**Chtop (Chromatin target of PRMT1 protein), Mus musculus (entries 1 to 163 of 326)**

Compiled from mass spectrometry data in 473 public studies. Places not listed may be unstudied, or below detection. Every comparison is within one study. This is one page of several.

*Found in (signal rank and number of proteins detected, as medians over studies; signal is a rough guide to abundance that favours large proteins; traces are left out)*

olfactory bulb	no. 410 of 5200 (2 studies, 340 to 480)
BMA3.1A7 cells	no. 510 of 5500 (1 study)
J774A.1 cells	no. 650 of 5900 (1 study)
primary neurons	no. 820 of 9200 (1 study)
E0771 cells	no. 720 of 6000 (1 study)
cancer-associated fibroblasts	no. 690 of 5500 (1 study)
round spermatids	no. 750 of 6100 (2 studies, 430 to 1100)
fetal liver HSPCs	no. 600 of 3800 (1 study)
spermatocytes	no. 970 of 7000 (1 study)
lung adenocarcinoma cells	no. 870 of 5500 (1 study)
orthotopic ovarian tumor	no. 360 of 930 (1 study)
marginal zone B cells	no. 840 of 4900 (1 study)
splenic marginal zone B cells	no. 850 of 4900 (1 study)
GT1-7 cells	no. 820 of 4200 (1 study)
cortical GFP-negative cells	no. 800 of 3900 (2 studies, 720 to 880)
mIMCD-3 cells	no. 900 of 4700 (1 study)
retina	no. 890 of 4400 (13 studies, middle half 730 to 1700)
B cells	no. 1000 of 6000 (3 studies, 790 to 4600)
peritoneal exudate cells	no. 930 of 4700 (1 study)
CGR8 cells	no. 1000 of 6000 (1 study)
head	no. 1100 of 5800 (1 study)
EpH4 cells	no. 600 of 1800 (1 study)
primary myoblasts	no. 1000 of 5000 (2 studies, 960 to 1100)
neural retina	no. 1100 of 6200 (2 studies, 600 to 1700)
anterior presomitic mesoderm	no. 1300 of 7500 (1 study)
Neuro-2a cells	no. 1000 of 5200 (4 studies, 370 to 1300)
posterior presomitic mesoderm	no. 1300 of 7400 (1 study)
MEF cells	no. 1000 of 5100 (1 study)
spleen B cells	no. 1100 of 5900 (2 studies, 970 to 1300)
embryo	no. 1100 of 5700 (1 study)
spermatogonia	no. 1200 of 5900 (2 studies, 800 to 1500)
RIL-175 cells	no. 670 of 1900 (1 study)
Hoxb8-derived macrophages	no. 1000 of 4300 (1 study)
BV-2 cells	no. 1300 of 6200 (3 studies, 960 to 1600)
cardiac outflow tract	no. 1300 of 6200 (1 study)
induced regulatory T cells	no. 1000 of 3800 (1 study)
somites	no. 1400 of 7500 (1 study)
IMG microglial cells	no. 1500 of 7700 (2 studies, 1300 to 1700)
activated B cells	no. 1500 of 7800 (2 studies)
intestinal epithelial cells	no. 1500 of 7300 (1 study)
CD8+ T cells	no. 1400 of 6600 (13 studies, middle half 730 to 1700)
Pfa1 cells	no. 1100 of 4100 (1 study)
hepatoma cells	no. 1600 of 8600 (1 study)
cultured microglia	no. 1500 of 7000 (1 study)
frontal cortex	no. 1300 of 5400 (2 studies, 590 to 2000)
Paneth cells (Mus musculus with Salmonella enterica)	no. 1200 of 4600 (1 study)
bone marrow pro/pre-B cells	no. 1100 of 4200 (1 study)
peritoneal macrophages	no. 1500 of 6800 (1 study)
CD4+ T cells	no. 1400 of 6600 (8 studies, middle half 890 to 2100)
bone marrow monocytes	no. 1200 of 4100 (1 study)
tail tendon	no. 880 of 2300 (1 study)
immortalized macrophages	no. 1100 of 3400 (2 studies, 340 to 1800)
leukemia stem cells	no. 1400 of 6100 (2 studies, 1300 to 1600)
neural progenitor cells	no. 1300 of 4600 (2 studies, 1200 to 1400)
Paneth cells	no. 1300 of 4600 (1 study)
pancreatic epithelial cells	no. 1400 of 5400 (1 study)
rod photoreceptors	no. 610 of 1100 (1 study)
T cells	no. 1400 of 5100 (4 studies, 930 to 2400)
lymph node T cells	no. 1600 of 7000 (1 study)
lung tumor	no. 1300 of 5000 (2 studies, 1000 to 1700)
glomerular endothelial cells	no. 1200 of 4000 (1 study)
cone photoreceptors	no. 650 of 1100 (1 study)
pluripotent stem cells	no. 1600 of 7000 (1 study)
Th2 cells	no. 1700 of 7200 (2 studies, 1100 to 2200)
dorsal root ganglion	no. 1800 of 7900 (3 studies, 1500 to 3000)
cortical neurons	no. 1400 of 5200 (6 studies, 820 to 2900)
Hepa 1-6 cells	no. 1600 of 6100 (2 studies, 890 to 2300)
3T3-L1 adipocytes	no. 960 of 2200 (1 study)
colon crypt stem cells	no. 820 of 1600 (1 study)
cerebellum	no. 1400 of 4800 (6 studies, 230 to 3300)
cortical neurons (Mus musculus with West Nile virus)	no. 1500 of 4800 (1 study)
brain endothelial cells	no. 1500 of 4900 (4 studies, 1200 to 4900)
forebrain excitatory neurons	no. 1500 of 4700 (1 study)
striatum	no. 1600 of 5700 (5 studies, 560 to 4600)
Y1 cells	no. 1300 of 3400 (1 study)
preMegE bone marrow progenitors	no. 1400 of 4200 (1 study)
embryonic stem cells	no. 1500 of 5000 (25 studies, middle half 1300 to 2200)
retinal progenitor cells	no. 1500 of 4700 (1 study)
pre-B cells	no. 1200 of 3000 (2 studies, 950 to 1500)
LM3 cells	no. 1700 of 5800 (1 study)
colon absorptive progenitor cells	no. 900 of 1600 (1 study)
liver-recruited macrophages	no. 1500 of 4600 (1 study)
naive CD8+ T cells	no. 1500 of 4700 (2 studies, 1000 to 2100)
small cell lung cancer cells	no. 1700 of 5700 (1 study)
muscle stem cells	no. 1700 of 5900 (2 studies, 1300 to 2100)
splenic red pulp macrophages	no. 1800 of 6400 (1 study)
MutuDC cells	no. 1800 of 6400 (1 study)
bone marrow-derived macrophages (Mus musculus with Mycobacterium avium)	no. 1100 of 2100 (1 study)
back skin	no. 1400 of 3600 (1 study)
Th17 cells	no. 1600 of 4600 (2 studies, 1400 to 1800)
pancreatic cancer cells	no. 2000 of 7100 (1 study)
spleen	no. 2100 of 7500 (9 studies, middle half 2000 to 2400)
peritoneal mast cells	no. 1600 of 4700 (1 study)
paw skin	no. 2000 of 6900 (2 studies, 1400 to 2500)
spinal cord stem cell cultures	no. 1700 of 4900 (1 study)
hematopoietic progenitor cells	no. 1900 of 6600 (1 study)
macrophages	no. 1800 of 5500 (2 studies, 1200 to 2400)
ileum	no. 1900 of 6100 (1 study)
natural killer cells	no. 1700 of 4600 (1 study)
cytotoxic T cells	no. 2000 of 6600 (5 studies, 1500 to 4500)
pulmonary artery smooth muscle cells	no. 1200 of 2200 (1 study)
gastruloids	no. 1800 of 5000 (1 study)
kidney medullary cells	no. 1600 of 4200 (1 study)
lung	no. 2000 of 6200 (10 studies, middle half 1600 to 2600)
fibroblasts	no. 2000 of 6400 (2 studies, 1400 to 2700)
preCFU-E bone marrow progenitors	no. 1700 of 4400 (1 study)
proximal colon	no. 2000 of 5900 (1 study)
RAW264.7 cells	no. 1900 of 5300 (3 studies, 650 to 2200)
muscle satellite cells	no. 1400 of 2700 (1 study)
lung neutrophils	no. 1700 of 4200 (1 study)
NIH-3T3 cells	no. 1900 of 5300 (6 studies, 850 to 4200)
γδT17 cells	no. 2100 of 6100 (1 study)
osteoclasts	no. 1600 of 3400 (1 study)
glomerulus	no. 2100 of 6100 (3 studies, 810 to 3000)
calvarial osteoblasts	no. 1900 of 4800 (1 study)
microglia	no. 2100 of 6100 (8 studies, middle half 1600 to 2500)
hippocampal neurons	no. 2400 of 8000 (1 study)
dentate gyrus granule cell layer	no. 1700 of 3700 (1 study)
mesangial cells	no. 1600 of 3500 (1 study)
distal colon	no. 2100 of 6000 (1 study)
intestinal organoids	no. 1900 of 4600 (3 studies, 1300 to 2000)
spinal cord	no. 2000 of 5300 (2 studies, 1900 to 2100)
podocytes	no. 1600 of 3500 (1 study)
prostate	no. 1500 of 3100 (2 studies, 1300 to 1700)
neural stem cells	no. 1800 of 4000 (3 studies, 1700 to 2200)
embryonic fibroblasts	no. 1900 of 4800 (22 studies, middle half 1200 to 2600)
NSC-34 cells	no. 2200 of 6300 (1 study)
mammary tumor cells	no. 1500 of 2700 (1 study)
bEnd.3 cells	no. 2100 of 5600 (1 study)
prefrontal cortex	no. 2200 of 5600 (4 studies, 1700 to 4200)
mammary xenograft tumor (Homo sapiens with Mus musculus)	no. 2600 of 8100 (1 study)
TtT/GF cells	no. 1300 of 2000 (1 study)
inhibitory forebrain neurons	no. 1800 of 3800 (1 study)
blastocyst	no. 1900 of 4400 (3 studies, 1200 to 2800)
hepatocytes	no. 2400 of 6600 (3 studies, 1500 to 5300)
naive CD4+ T cells	no. 1800 of 3800 (3 studies, 1100 to 2600)
intestine	no. 2600 of 7800 (2 studies, 2100 to 3200)
blood progenitor cells	no. 2700 of 8300 (1 study)
activated CD4+ T cells	no. 2000 of 4600 (2 studies, 1900 to 2200)
astrocytes	no. 2300 of 6200 (1 study)
Purkinje cells	no. 1500 of 2600 (1 study)
C2C12 myotubes	no. 2200 of 5300 (2 studies, 1500 to 2900)
brainstem	no. 1700 of 3300 (1 study)
bone marrow-derived macrophages	no. 2400 of 6100 (9 studies, middle half 1500 to 3300)
thymus	no. 2700 of 7900 (2 studies, 1400 to 4000)
AML12 cells	no. 2000 of 4100 (3 studies, 600 to 2000)
forepaw	no. 1800 of 3500 (1 study)
CLU177 cells	no. 2000 of 4100 (1 study)
immortalized bone marrow-derived macrophages	no. 2200 of 4900 (3 studies, 680 to 2500)
RAW264.7 cells (Mus musculus with Streptococcus suis)	no. 1700 of 2800 (1 study)
stomach	no. 2700 of 7700 (3 studies, 2300 to 4600)
bone marrow inflammatory monocytes	no. 2600 of 6700 (1 study)
soleus muscle	no. 2300 of 4900 (2 studies, 2000 to 2500)
glomeruli	no. 3200 of 9700 (1 study)
lineage-negative bone marrow cells	no. 2100 of 4000 (1 study)
thoracic aorta	no. 2900 of 7900 (1 study)
ovary	no. 2800 of 6900 (2 studies, 1700 to 3800)
bone marrow neutrophils	no. 2100 of 3800 (2 studies, 2000 to 2100)
pancreatic cancer organoids	no. 2400 of 5100 (1 study)
bone marrow-derived dendritic cells	no. 1900 of 3200 (1 study)
blood myeloid cells	no. 2600 of 6000 (1 study)
Hoxb8 progenitor cells	no. 2300 of 4800 (1 study)
intestinal crypts	no. 2200 of 4100 (1 study)